**Protein phosphatase 1 regulatory subunit 14D (Ppp1r14d), Mus musculus [Q7TT52]**

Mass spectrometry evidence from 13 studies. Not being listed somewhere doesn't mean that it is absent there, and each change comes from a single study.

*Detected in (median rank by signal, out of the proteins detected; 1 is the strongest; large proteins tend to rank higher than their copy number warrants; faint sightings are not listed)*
* small intestine  no. 2300 of 6900 (1 study)
* colon epithelial cells  no. 3100 of 6800 (3 studies, 2100 to 3100)
* intestine  no. 3300 of 7800 (2 studies, 3200 to 3400)
* colon  no. 4000 of 8800 (3 studies, 2900 to 5500)
* colon epithelium (Mus musculus with Citrobacter rodentium)  no. 3400 of 6300 (1 study)
* small intestine epithelium  no. 3100 of 4900 (1 study)
* distal colon  no. 4000 of 6000 (1 study)
* proximal colon  no. 4100 of 5900 (1 study)
* ileum  no. 4200 of 6100 (1 study)

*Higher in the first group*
* wild-type Citrobacter rodentium infection vs uninfected, in intestinal epithelial cells isolated from the colon of mice: 1.4x (n=2)

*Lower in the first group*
* wild-type C. rodentium-attached cells (6 dpi) vs uninfected, in EpCAM+ colonic epithelial cells sorted from distal colon of C57BL/6 mice: 1.7x (n=3)
* CRM12 C. rodentium-attached cells (6 dpi) vs uninfected, in EpCAM+ colonic epithelial cells sorted from distal colon of C57BL/6 mice: 1.8x (n=3)
* C. rodentium-attached vs non-attached cells, CRM12 infection at 6 dpi, in EpCAM+ colonic epithelial cells sorted from distal colon of C57BL/6 mice: 1.5x (n=3)